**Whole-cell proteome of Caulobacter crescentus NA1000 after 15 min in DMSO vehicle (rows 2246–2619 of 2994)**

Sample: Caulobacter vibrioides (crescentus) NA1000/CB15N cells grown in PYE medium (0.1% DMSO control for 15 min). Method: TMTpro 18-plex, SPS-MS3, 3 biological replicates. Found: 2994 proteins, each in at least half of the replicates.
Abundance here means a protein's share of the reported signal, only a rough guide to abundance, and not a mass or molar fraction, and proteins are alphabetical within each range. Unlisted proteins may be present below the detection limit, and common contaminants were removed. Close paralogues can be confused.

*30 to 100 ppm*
gene,accession,name
aat,B8GWN5,Leucyl/phenylalanyl-tRNA--protein transferase
ahpD,B8GVX4,Alkyl hydroperoxide reductase AhpD
apaG,A0A0H3CA57,Protein ApaG
astD,A0A0H3C459,N-succinylglutamate 5-semialdehyde dehydrogenase
atpB,A0A0H3C557,ATP synthase subunit a
bacA,A0A0H3C8L7,Bactofilin A BacA
CCNA_00071,A0A0H3C5V8,Uroporphyrinogen-III synthase
CCNA_00087,A0A0H3C5X4,PerM-family permease
CCNA_00114,A0A0H3C604,MarR/EmrR-family transcriptional regulator
CCNA_00119,A0A0H3C592,TsaA-like domain-containing protein
CCNA_00126,A0A0H3C2U3,Glutathione S-transferase
CCNA_00134,A0A0H3C2U8,Surface protein
CCNA_00142,B8GXN3,UPF0102 protein CCNA_00142
CCNA_00169,A0A0H3C5B8,Lipoprotein
CCNA_00205,A0A0H3C4P7,NAD(P)H-quinone reductase
CCNA_00220,A0A0H3C425,Thiol-disulfide isomerase and thioredoxin
CCNA_00227,A0A0H3C429,Methyltransferase
CCNA_00232,A0A0H3C433,Tat pathway signal protein
CCNA_00241,A0A0H3C344,Phosphocarrier protein HPr
CCNA_00259,A0A0H3C362,Uncharacterized protein
CCNA_00276,A0A0H3C6E8,Cupin type-2 domain-containing protein
CCNA_00310,A0A0H3C399,3'-phosphoadenosine-5'-phosphosulfate (PAPS) 3'-phosphatase family protein
CCNA_00319,A0A0H3C512,"Acetyltransferase, GNAT family"
CCNA_00333,A0A0H3C5M7,LytTr DNA-binding domain protein
CCNA_00354,A0A0H3C5N9,NlpC/P60 CHAP domain amidase protein
CCNA_00360,A0A0H3C6M5,Alpha/beta hydrolase superfamily protein
CCNA_00374,A0A0H3C5Q8,ATP synthase protein I
CCNA_00378,A0A0H3C4F0,Thiol:disulfide interchange protein dsbA
CCNA_00384,A0A0H3C3G8,"Glucan endo-1,3-beta-glucosidase"
CCNA_00385,A0A0H3C4F6,Multidrug resistance protein
CCNA_00391,A0A0H3C573,Secreted protein
CCNA_00408,A0A0H3C6S0,Antiporter protein
CCNA_00415,A0A0H3C4J4,Tetratricopeptide repeat protein
CCNA_00432,A0A0H3C5E2,AsnC-family transcriptional regulator
CCNA_00470,A0A0H3C4R6,O-antigen polymerase
CCNA_00499,A0A0H3C4U1,Uncharacterized protein
CCNA_00510,A0A0H3C5K6,Carboxymethylenebutenolidase
CCNA_00521,A0A0H3C712,Antitoxin protein
CCNA_00539,A0A0H3C627,Salicylate hydroxylase
CCNA_00551,A0A0H3C734,Uncharacterized protein
CCNA_00569,A0A0H3C515,Glucosamine-6-phosphate deaminase
CCNA_00595,A0A0H3C798,FecR family protein
CCNA_00598,A0A0H3C5U6,TonB-dependent receptor
CCNA_00605,A0A0H3C669,Conserved hypothetical membrane protein
CCNA_00608,A0A0H3C448,Endopygalactorunase
CCNA_00613,A0A0H3C454,Cyanophycinase
CCNA_00616,A0A0H3C676,Lrp-family transcriptional regulator
CCNA_00623,A0A0H3C466,histidine kinase
CCNA_00625,A0A0H3C5W1,Two-component receiver domain protein
CCNA_00626,A0A0H3C683,Methyl-accepting chemotaxis protein
CCNA_00655,A0A0H3C5Z0,Uncharacterized protein
CCNA_00671,A0A0H3C603,"ABC-type polysaccharide/polyol phosphate export system, permease component"
CCNA_00700,A0A0H3C632,TonB-dependent receptor
CCNA_00738,A0A0H3C5F5,DegQ-family trypsin-like serine prototease
CCNA_00754,A0A0H3C5H0,Nodulin-21 / CCC1-related protein
CCNA_00770,A0A0H3C5I9,TetR family transcriptional regulator
CCNA_00777,A0A0H3C695,PAS family GGDEF/EAL protein
CCNA_00817,A0A0H3C4N5,L-sorbosone dehydrogenase
CCNA_00828,A0A0H3C4P5,Tryptophan halogenase
CCNA_00832,A0A0H3C6M6,LysR-family transcriptional regulator
CCNA_00888,A0A0H3C4V2,MCP-signal associated domain protein
CCNA_00890,A0A0H3C6K1,Poly(3-hydroxyalkanoate) depolymerase
CCNA_00901,A0A0H3C6S1,Alpha/beta hydrolase family protein
CCNA_00905,A0A0H3C6L5,Exonuclease-endonuclease-phosphatase (EEP1) protein
CCNA_00906,A0A0H3C6S5,Uncharacterized protein
CCNA_00907,A0A0H3C839,3-oxoacyl-ACP synthase
CCNA_00908,A0A0H3C4X0,3-oxoacyl-(Acyl-carrier-protein) synthase III
CCNA_00910,A0A0H3C6M4,Erythromycin esterase family protein
CCNA_00923,A0A0H3C4Y4,Uncharacterized protein
CCNA_00937,A0A0H3C869,Acetyltransferase
CCNA_00962,A0A0H3C6T1,MarR-family transcriptional regulator
CCNA_00990,A0A0H3C729,General stress protein 17O
CCNA_00994,A0A0H3C6W7,"Oxidoreductase, GMC family"
CCNA_01024,A0A0H3C8F9,Uncharacterized protein
CCNA_01031,A0A0H3C6B2,"Transporter, major facilitator superfamily"
CCNA_01032,A0A0H3C6Z8,RNA polymerase ECF-type sigma factor
CCNA_01033,A0A0H3C762,FecR family protein
CCNA_01047,A0A0H3C715,TonB-dependent receptor
CCNA_01054,A0A0H3C8I7,Tryptophan halogenase
CCNA_01057,A0A0H3C722,Uncharacterized protein
CCNA_01071,A0A0H3C6F0,Alpha-ketoglutarate permease
CCNA_01077,A0A0H3C741,Penicillin acylase
CCNA_01081,A0A0H3C6F8,Protein NO VEIN C-terminal domain-containing protein
CCNA_01125,A0A0H3C8Q0,Uncharacterized protein
CCNA_01138,A0A0H3C5P9,DUF4440 domain-containing protein
CCNA_01161,A0A0H3C8S5,Proton/sodium-glutamate symport protein
CCNA_01163,A0A0H3C6M2,Ice nucleation protein
CCNA_01186,A0A0H3C8V0,Uncharacterized protein
CCNA_01228,A0A0H3C612,Pyrazinamidase/nicotinamidase
CCNA_01229,A0A0H3C6V0,2-hydroxychromene-2-carboxylate isomerase
CCNA_01249,A0A0H3C630,ABC-transporter substrate binding protein
CCNA_01250,A0A0H3C6W6,FecCD-family transporter protein
CCNA_01340,A0A0H3C939,Major facilitator superfamily transporter
CCNA_01361,A0A0H3C6C0,PepSY superfamily protein
CCNA_01362,A0A0H3C740,Two-component response regulator
CCNA_01366,A0A0H3C6C6,DUF1289 domain-containing protein
CCNA_01407,A0A0H3C7A2,"DNA-binding transcriptional regulator, AcrR family"
CCNA_01408,A0A0H3C7V2,"Phosphohydrolase, MutT/nudix family"
CCNA_01478,A0A0H3C6P7,CRP-family transcription regulator
CCNA_01487,A0A0H3C875,GntR-family transcriptional regulator
CCNA_01495,A0A0H3C7H5,Deoxyribodipyrimidine photolyase
CCNA_01541,A0A0H3C8B0,LysR-family transcriptional regulator
CCNA_01576,A0A0H3C8B3,Major facilitator superfamily transporter
CCNA_01578,A0A0H3C9S9,Beta-lactamase repressor
CCNA_01585,A0A0H3C7T0,TonB-dependent receptor
CCNA_01600,A0A0H3C711,"Methane oxygenase, PmoA family"
CCNA_01601,A0A0H3C7U6,DUF2171 domain-containing protein
CCNA_01605,A0A0H3C714,NADPH-dependent FMN reductase family protein
CCNA_01607,A0A0H3C8D5,TVP38/TMEM64 family membrane protein
CCNA_01608,A0A0H3C8I5,TetR-family transcriptional regulator
CCNA_01620,A0A0H3C8J4,2-amino-4-hydroxy-6-hydroxymethyldihydropteridine pyrophosphokinase
CCNA_01660,A0A0H3C752,Uncharacterized protein
CCNA_01702,A0A0H3C8L5,NAD-dependent oxidoreductase
CCNA_01703,A0A0H3C8R9,IolE-related protein
CCNA_01707,A0A0H3C8M1,Gluconate 2-dehydrogenase subunit 3-family protein
CCNA_01708,A0A0H3C8S4,DUF2147 domain-containing protein
CCNA_01712,A0A0H3C8M5,CopY/TcrY family transcriptional repressor
CCNA_01713,A0A0H3C8S8,2'-5' RNA ligase family protein
CCNA_01722,A0A0H3C833,Uncharacterized protein
CCNA_01744,A0A0H3CA73,AraC-family transcriptional regulator
CCNA_01755,A0A0H3CA83,histidine kinase
CCNA_01764,A0A0H3C8Z4,"DNA polymerase III, chi subunit"
CCNA_01766,A0A0H3C7C9,CsgG-related curli protein
CCNA_01767,A0A0H3C872,Cytochrome C family protein
CCNA_01789,A0A0H3C8U3,"Acetyltransferase, GNAT family"
CCNA_01794,A0A0H3C7F5,Enoyl-CoA hydratase/isomerase family
CCNA_01833,A0A0H3C8X1,Glucosylceramidase
CCNA_01885,A0A0H3CAJ4,Short chain dehydrogenase
CCNA_01897,A0A0H3C7N9,Metal-dependent hydrolase
CCNA_01902,A0A0H3C7P4,Nickel-responsive regulator NikR
CCNA_01916,A0A0H3CAM7,Ribonuclease BN
CCNA_01932,A0A0H3C7S4,1-acyl-sn-glycerol-3-phosphate acyltransferase
CCNA_01939,A0A0H3C947,ADP-ribosylglycohydrolase
CCNA_01942,A0A0H3C7T4,Rrf2 family protein
CCNA_01978,A0A0H3C980,Methyltransferase
CCNA_01980,A0A0H3CAU0,PEP phosphonomutase related enzyme
CCNA_01995,A0A0H3C7X9,Phosphatidate cytidylyltransferase
CCNA_02030,A0A0H3C9N2,Uncharacterized protein
CCNA_02044,A0A0H3CAZ1,Phosphoglycerate mutase
CCNA_02068,A0A0H3C8W3,Mth938-like membrane protein
CCNA_02103,A0A0H3C9I6,DUF2239 domain-containing protein
CCNA_02111,A0A0H3C9T5,PilF-related tetratricopeptide repeat protein
CCNA_02121,A0A0H3C9U7,ATP-dependent helicase
CCNA_02122,A0A0H3CB61,DNA ligase-associated metallophosphoesterase
CCNA_02165,A0A0H3C8D3,Lysophospholipase
CCNA_02169,A0A0H3CA05,Thioesterase superfamily protein
CCNA_02196,A0A0H3CBF4,Inner membrane protein YccF
CCNA_02199,A0A0H3C9T1,Methyltransferase
CCNA_02202,A0A0H3C8G7,SCP domain protein
CCNA_02205,A0A0H3C9T6,Nickel/cobalt transporter regulator
CCNA_02227,A0A0H3CBI5,LysR-family transcriptional regulator
CCNA_02263,A0A0H3C8M6,GlcG-family protein
CCNA_02264,A0A0H3C9E3,ThiJ/PfpI family
CCNA_02272,A0A0H3CA95,Uncharacterized protein
CCNA_02278,A0A0H3CAA0,Conserved hypothetical membrane protein
CCNA_02290,A0A0H3C8P7,Uncharacterized protein
CCNA_02336,A0A0H3CAE8,Lysophospholipase L2
CCNA_02363,A0A0H3CAG7,Uncharacterized protein
CCNA_02377,A0A0H3CAB0,Uncharacterized protein
CCNA_02398,A0A0H3CBZ5,"Endo-1,4-beta-xylanase"
CCNA_02403,A0A0H3CC01,ABC transporter permease protein
CCNA_02439,A0A0H3CAG1,"Transporter, major facilitator superfamily"
CCNA_02440,A0A0H3CAN1,SalR-family ligand-binding transcriptional regulator
CCNA_02451,A0A0H3CAP1,Conserved hypothetical membrane protein
CCNA_02496,A0A0H3CAN4,Aminotransferase domain protein
CCNA_02501,A0A0H3CAP0,Type IV secretion system protein virB4
CCNA_02595,A0A0H3CCI4,Zn finger TFIIB-family transcription factor
CCNA_02598,A0A0H3CA69,Toxin protein relE2
CCNA_02611,A0A0H3CCK2,AraC-family transcriptional regulator
CCNA_02618,A0A0H3C9J5,AsnC-family transcriptional regulator
CCNA_02632,A0A0H3C9K4,SOUL domain heme-binding protein
CCNA_02637,A0A0H3CB45,histidine kinase
CCNA_02647,A0A0H3CB49,PBP2-family ligand-binding transcriptional regulator
CCNA_02659,A0A0H3C9M1,Two-component receiver domain protein
CCNA_02684,A0A0H3CCT6,Cyclopropane fatty acid synthase-like protein
CCNA_02690,A0A0H3C9R9,Cytochrome c domain membrane protein
CCNA_02692,A0A0H3CB88,YceI-like domain protein
CCNA_02697,A0A0H3CB92,Oxalurate catabolism protein HpxZ
CCNA_02710,A0A0H3CBB7,Rhomboid family protease
CCNA_02728,A0A0H3CAK2,UrcA family protein
CCNA_02748,A0A0H3C9W7,Uncharacterized protein
CCNA_02779,A0A0H3C9Z0,LysM family peptidoglycan binding protein
CCNA_02831,A0A0H3CA37,DUF2272 domain-containing protein
CCNA_02836,A0A0H3CA41,Anti-sigma factor
CCNA_02847,A0A0H3CAV2,Cytochrome c-type biogenesis protein
CCNA_02858,A0A0H3CA56,HipA-family phosphatidylinositol 3/4-kinase
CCNA_02873,A0A0H3CA71,Bleomycin resistance protein
CCNA_02898,A0A0H3CA91,Tryptophan halogenase
CCNA_02916,A0A0H3CBS4,DUF4159 domain-containing protein
CCNA_02919,A0A0H3CAB1,BatA-related transmembrane protein
CCNA_02944,A0A0H3CB21,DUF2059 domain-containing protein
CCNA_02951,A0A0H3CBX5,WbqC-like family protein
CCNA_02969,A0A0H3CDK4,TetR-family transcriptional regulator
CCNA_02971,A0A0H3CB40,Membrane permease
CCNA_02982,A0A0H3CBY4,Porin
CCNA_02996,A0A0H3CAH3,Patatin family phospholipase domain protein
CCNA_03000,A0A0H3CC29,UPF0276 protein CCNA_03000
CCNA_03011,A0A0H3CC38,Outer membrane lipoprotein Blc
CCNA_03014,A0A0H3CB71,Uncharacterized protein
CCNA_03016,A0A0H3CC44,HTH luxR-type domain-containing protein
CCNA_03022,A0A0H3CDQ3,PiuB-family transmembrane transporter
CCNA_03025,A0A0H3CC21,MarR-family transcriptional regulator
CCNA_03026,A0A0H3CC56,Two-component response regulator petR
CCNA_03052,A0A0H3CDT5,Acyltransferase
CCNA_03054,A0A0H3CC52,AraC-family transcriptional regulator
CCNA_03055,A0A0H3CBA1,AraC-family transcriptional regulator
CCNA_03061,A0A0H3CC91,"SDR family dehydrogenase, group 9"
CCNA_03065,A0A0H3CC63,Cytochrome c family protein
CCNA_03081,A0A0H3CCB4,Lysozyme inhibitor LprI-like N-terminal domain-containing protein
CCNA_03082,A0A0H3CDW3,Uncharacterized protein
CCNA_03086,A0A0H3CCB9,Lysozyme inhibitor LprI-like N-terminal domain-containing protein
CCNA_03092,A0A0H3CCC4,Cytochrome P450 family protein
CCNA_03095,A0A0H3CBE1,Small-conductance mechanosensitive channel
CCNA_03096,A0A0H3CC95,TonB-dependent receptor
CCNA_03106,A0A0H3CAS4,BolA protein
CCNA_03113,A0A0H3CAS9,Membrane-associated phospholipid phosphatase
CCNA_03120,A0A0H3CCB8,Chemotaxis protein cheW
CCNA_03131,A0A0H3CCC8,LytR/AlgR-family transcriptional regulator
CCNA_03141,A0A0H3CE17,Phosphoserine phosphatase
CCNA_03156,A0A0H3CCI1,Periplasmic protein
CCNA_03158,A0A0H3CAW7,FAD:protein FMN transferase
CCNA_03166,A0A0H3CCF6,ArsR-family transcriptional regulator
CCNA_03199,A0A0H3CE77,Uncharacterized protein
CCNA_03200,A0A0H3CB06,histidine kinase
CCNA_03222,A0A0H3CB50,"Ring hydroxylating dioxygenase, alpha-subunit"
CCNA_03225,A0A0H3CCS1,Metallo-dependent hydrolase
CCNA_03238,A0A0H3CB62,"ABC-type spermidine/putrescine transport system, permease component II"
CCNA_03259,A0A0H3CEF5,Mannose-6-phosphate isomerase
CCNA_03270,A0A0H3CEG3,AsnC-family transcriptional regulator
CCNA_03285,A0A0H3CBZ0,Magnesium and cobalt transport protein CorA
CCNA_03287,A0A0H3CCX3,PadR-family transcriptional regulator
CCNA_03289,A0A0H3CB85,HicB-family RNA-binding protein
CCNA_03297,A0A0H3CCY1,Uncharacterized protein
CCNA_03308,A0A0H3CC07,Energy transducer TonB
CCNA_03326,A0A0H3CC19,histidine kinase
CCNA_03375,A0A0H3CBF5,"RNA polymerase sigma factor, SigJ family"
CCNA_03380,A0A0H3CBG0,DUF2975 domain-containing protein
CCNA_03403,A0A0H3CC79,Small coiled-coil domain protein
CCNA_03415,A0A0H3CD18,Aa3 type cytochrome c oxidase subunit IV-related protein
CCNA_03423,A0A0H3CBJ8,MmcQ/YjbR family DNA-binding protein
CCNA_03432,A0A0H3CCA0,Aldose 1-epimerase
CCNA_03458,A0A0H3CD52,Uncharacterized protein
CCNA_03461,A0A0H3CBN4,Transmembrane protein (PGPGW)
CCNA_03498,A0A0H3CBR3,MarR-family transcriptional regulator
CCNA_03512,A0A0H3CDH3,Zinc-finger protein
CCNA_03523,A0A0H3CF60,"Acetyltransferase, GNAT superfamily"
CCNA_03536,A0A0H3CDC4,Ribosomal protein L11 methyltransferase
CCNA_03542,A0A0H3CDM1,Uncharacterized protein
CCNA_03559,A0A0H3CDE6,Uncharacterized protein
CCNA_03564,A0A0H3CFA2,PaaI-family thioesterase-like protein
CCNA_03585,A0A0H3CFC3,Chemotaxis receiver domain protein CheYIV
CCNA_03648,A0A0H3CDN3,tRNA threonylcarbamoyladenosine biosynthesis protein TsaE
CCNA_03660,A0A0H3CCS0,Usg protein
CCNA_03669,A0A0H3CC64,Outer membrane protein
CCNA_03676,A0A0H3CDQ7,Aminoglycoside N(6')-acetyltransferase type 1
CCNA_03678,A0A0H3CFM0,Outer membrane protein
CCNA_03690,A0A0H3CCV2,Spore coat polysaccharide biosynthesis protein spsF
CCNA_03716,A0A0H3CE40,LptC-related lipopolysaccharide assembly protein
CCNA_03742,A0A0H3CCC7,Conserved hypothetical membrane protein
CCNA_03743,A0A0H3CD04,Beta-lactamase family protein
CCNA_03747,A0A0H3CCD2,Glycosyltransferase
CCNA_03756,A0A0H3CFU7,Cation efflux family transporter
CCNA_03761,A0A0H3CFV5,PaaI-family thioesterase
CCNA_03772,A0A0H3CE99,HIT1 protein
CCNA_03775,A0A0H3CD39,DUF2237 domain-containing protein
CCNA_03789,A0A0H3CG11,Uncharacterized protein
CCNA_03831,A0A0H3CDB1,Major facilitator superfamily transporter
CCNA_03883,A0A0H3IFM9,Uncharacterized protein
CCNA_03885,A0A0H3IC28,Abi superfamily/CAAX amino terminal protease
CCNA_03899,A0A0H3IFM4,Uncharacterized protein
CCNA_03901,A0A0H3ICZ4,Uncharacterized protein
CCNA_03937,A0A0H3J1J5,Uncharacterized protein
cleB,A0A0H3C7W7,Single domain receiver protein CleB
clpS,B8GZM8,ATP-dependent Clp protease adapter protein ClpS
coaX,A0A0H3C9A7,Type III pantothenate kinase
cpaG,A0A0H3CC65,TadB-related pilus assembly protein CpaG
ddpX,A0A0H3C9L6,D-alanyl-D-alanine dipeptidase
flgA,A0A0H3C9P2,Flagella basal body P ring formation protein flgA
flgG,A0A0H3C944,Flagellar basal-body rod protein FlgG
flhA,A0A0H3C6S4,Flagellar biosynthesis protein FlhA
ftsW,B8H092,Probable peptidoglycan glycosyltransferase FtsW
hfsA,A0A0H3CCB5,Holdfast synthesis protein HfsA
hfsG,A0A0H3C998,Glycosyltransferase hfsG
hfsJ,A0A0H3C3R6,WecG/TagA-family glycosyltransferase HfsJ
hutH,B8H2S1,Histidine ammonia-lyase
iolB,A0A0H3C7W4,Myo-inositol catabolism protein IolB
iolD,A0A0H3C735,Myo-inositol catabolism protein IolD
ldpB,A0A0H3CAE5,M23 family peptidoglycan-specific endopeptidase LdpB
lovR,A0A0H3C6F4,Two-component receiver domain protein LovR
malY,A0A0H3C9M4,Cytoplasmic membrane maltose transporter malY
moaD,A0A0H3C533,"Molybdopterin converting factor, small subunit"
mopB,A0A0H3C3B5,Molybdenum-pterin binding protein mopB
nrsF,A0A0H3CC47,Anti-sigma-F factor NrsF
nuoH,A0A0H3C802,NADH-quinone oxidoreductase subunit H
parD1,A0A0H3C849,Antitoxin protein parD1
parD2,A0A0H3C6H5,Antitoxin protein parD2
parE3,A0A0H3CBL5,Toxin protein parE3
phd,A0A0H3CF14,"SpoVT-AbrB family transcription factor, phd antitoxin"
plsY,B8GZK4,Glycerol-3-phosphate acyltransferase
pstC,A0A0H3C383,Phosphate transport system permease protein
rnhB,B8GZ34,Ribonuclease HII
rppH,B8H5H3,RNA pyrophosphohydrolase
ruvA,B8H455,Holliday junction branch migration complex subunit RuvA
sciP,A0A0H3C507,CtrA inhibitory protein SciP
scpA,A0A0H3C8X5,Segregation and condensation protein A
scpB,A0A0H3C850,Chromosome segregation and condensation protein B scpB
sigF,A0A0H3CCX2,ECF RNA polymerase sigma factor SigF
tilS,A0A0H3CEM1,tRNA(Ile)-lysidine synthase
ubiA,A0A0H3CBU3,4-hydroxybenzoate octaprenyltransferase
vapC,A0A0H3C4B2,Ribonuclease VapC

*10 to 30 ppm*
symbol,accession,description
ccmA,A0A0H3CED0,Cytochrome c biogenesis ATP-binding export protein CcmA
ccmC,A0A0H3CD74,Heme exporter protein C
CCNA_00120,A0A0H3C608,Acetyltransferase
CCNA_00190,A0A0H3C666,Acyl-CoA hydrolase
CCNA_00329,A0A0H3C6J1,Ribosomal-protein-alanine acetyltransferase
CCNA_00387,A0A0H3C5R7,Uncharacterized protein
CCNA_00423,A0A0H3C5V5,"Phosphohydrolase, MutT-nudix family"
CCNA_00596,A0A0H3C440,RpoE-family sigma factor
CCNA_00612,A0A0H3C7D4,L-asparaginase
CCNA_00660,A0A0H3C5Z2,Transposase
CCNA_00685,A0A0H3C7K2,RNA polymerase sigma factor
CCNA_00759,A0A0H3C4J3,TonB-dependent receptor
CCNA_00826,A0A0H3C6M3,2-dehydro-3-deoxygalactonokinase
CCNA_00977,A0A0H3C7V5,Transposase
CCNA_00988,A0A0H3C673,Isopenicillin N epimerase
CCNA_01053,A0A0H3C773,Acetyltransferase
CCNA_01137,A0A0H3C8Q8,Ribosomal-protein-alanine acetyltransferase
CCNA_01207,A0A0H3C5Y9,Two-component sensor histidine kinase
CCNA_01231,A0A0H3C7M5,Formylglycine-generating sulfatase
CCNA_01295,A0A0H3C7S8,Integral membrane protein
CCNA_01399,A0A0H3C797,Ammonium transporter
CCNA_01669,A0A0H3C755,Sulfate transport system permease protein cysW
CCNA_01718,A0A0H3C8T2,RNA polymerase sigma factor
CCNA_01810,A0A0H3C8V5,Coenzyme Q-binding protein
CCNA_01854,A0A0H3C8C4,GntR-family transcriptional regulator
CCNA_01858,A0A0H3C7L0,AraC-family transcriptional regulator
CCNA_01861,A0A0H3C9A4,Pre-toxin TG domain-containing protein
CCNA_01906,A0A0H3CAL6,Allophanate hydrolase
CCNA_01913,A0A0H3C8H9,MarR-family transcriptional regulator
CCNA_01922,A0A0H3C7R3,SAM-dependent methyltransferase
CCNA_01933,A0A0H3C8K2,Uncharacterized protein
CCNA_02021,A0A0H3CAX4,Lipoprotein
CCNA_02115,A0A0H3C9J7,Secreted pectate lyase-family protein
CCNA_02124,A0A0H3C909,DUF3429 domain-containing protein
CCNA_02275,A0A0H3C9E9,"ABC transporter, periplasmic component"
CCNA_02367,A0A0H3CA99,CelR-family transcriptional regulator
CCNA_02409,A0A0H3C903,histidine kinase
CCNA_02438,A0A0H3C9S2,Quinone oxidoreductase
CCNA_02461,A0A0H3CAQ1,DUF4112 domain-containing protein
CCNA_02504,A0A0H3C993,"Type IV secretory pathway, VirB10 channel protein"
CCNA_02523,A0A0H3CA02,Uncharacterized protein
CCNA_02899,A0A0H3CAY9,Tryptophan halogenase
CCNA_03002,A0A0H3CAH8,CDP-diacylglycerol--glycerol-3-phosphate 3-phosphatidyltransferase
CCNA_03008,A0A0H3CAI3,PD-(D/E)xK nuclease protein
CCNA_03053,A0A0H3CAM4,Dioxygenase
CCNA_03140,A0A0H3CCG8,LysR-family transcriptional regulator
CCNA_03234,A0A0H3CCN4,"Glutamine amidotransferase, class I"
CCNA_03369,A0A0H3CEQ4,TspO protein
CCNA_03429,A0A0H3CEW8,"Haloacid dehalogenase superfamily, subfamily IA"
CCNA_03436,A0A0H3CBK8,histidine kinase
CCNA_03486,A0A0H3CF25,TIGR02301 family protein
CCNA_03572,A0A0H3CCJ9,DUF1330 domain-containing protein
CCNA_03612,A0A0H3CFF1,HTH XRE-family transcriptional regulator
CCNA_03725,A0A0H3CCB2,DNA ligase (ATP)
CCNA_03795,A0A0H3CCK0,Tellurium resistance protein terB
CCNA_03846,A0A0H3CG67,Conserved hypothetical membrane protein
mmcB,A0A0H3CFB9,SOS-induced DUF1052 family protein
nadD,A0A0H3CBV3,Probable nicotinate-nucleotide adenylyltransferase
nepR,A0A0H3CFC9,Anti-sigma factor NepR
pssY,A0A0H3C645,Polyisoprenylphosphate hexose-1-phosphotransferase pssY
rpe,A0A0H3C4H5,Ribulose-phosphate 3-epimerase
rusA,A0A0H3C8F8,Endodeoxyribonuclease RusA
uxaA,A0A0H3C6Y0,Altronate dehydratase
vanA,A0A0H3CAL1,Vanillate demethylase oxygenase subunit A vanA